Proteins bound to the endogenous gld-1 mRNA in UV-crosslinked Caenorhabditis elegans young adults

Wild-type N2 young adult worms were UV-crosslinked at 254 nm, and the endogenous, untagged gld-1 transcript was captured from whole-worm lysates with biotinylated DNA probes complementary to it. The control applied gfp-directed probes to N2 lysate, where they have no target. gld-1 encodes a germline-specific KH-domain translational repressor required for meiotic entry and oogenesis.

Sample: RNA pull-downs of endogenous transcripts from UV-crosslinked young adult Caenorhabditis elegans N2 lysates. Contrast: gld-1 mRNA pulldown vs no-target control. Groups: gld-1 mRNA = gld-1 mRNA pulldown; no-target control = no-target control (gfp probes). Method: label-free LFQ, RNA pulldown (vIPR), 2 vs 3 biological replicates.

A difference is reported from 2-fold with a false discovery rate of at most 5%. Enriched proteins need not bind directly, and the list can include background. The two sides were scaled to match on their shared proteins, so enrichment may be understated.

Of 123 proteins tested, 14 were enriched.

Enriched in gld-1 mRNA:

| gene | protein | fold | replicates agreeing | q |
| --- | --- | --- | --- | --- |
| cey-3 | CSD domain-containing protein | 28-fold | 2/2 | 0.0002 |
| car-1 | Protein LSM14 homolog car-1 | 14-fold | 2/2 | 0.0005 |
| cey-2 | CSD domain-containing protein | 14-fold | 2/2 | 0.0006 |
| tsn-1 | Staphylococcal nuclease domain-containing protein 1 | 13-fold | 2/2 | 0.0002 |
| tiar-1 | Cytotoxic granule-associated RNA binding protein tiar-1 | 12-fold | 2/2 | 0.0002 |
| cey-4 | CSD domain-containing protein | 10-fold | 2/2 | 0.0006 |
| vgln-1 | K Homology domain-containing protein | 7.2-fold | 2/2 | 0.0006 |
| pab-1 | Polyadenylate-binding protein | 6.9-fold | 2/2 | 0.001 |
| fubl-2 | K Homology domain-containing protein | 6.7-fold | 2/2 | 0.002 |
| rps-3 | Small ribosomal subunit protein uS3 | 6.3-fold | 2/2 | 0.001 |
| hrpr-1 | RRM domain-containing protein | 4.9-fold | 2/2 | 0.001 |
| mma-1 | Leucine-rich PPR motif-containing protein, mitochondrial | 3.8-fold | 2/2 | 0.03 |
| rsp-3 | Probable splicing factor, arginine/serine-rich 3 | 3.2-fold | 2/2 | 0.01 |
| nol-58 | Nop domain-containing protein | 2.4-fold | 2/2 | 0.02 |

The Y-box proteins CEY-2, CEY-3 and CEY-4, CAR-1, TIAR-1, PAB-1, VGLN-1 and TSN-1 lead the list, all of them RNA-binding proteins. A mitochondrial PPR protein, MMA-1, and the nucleolar NOL-58 are less obvious partners of a cytoplasmic germline mRNA and may reflect background.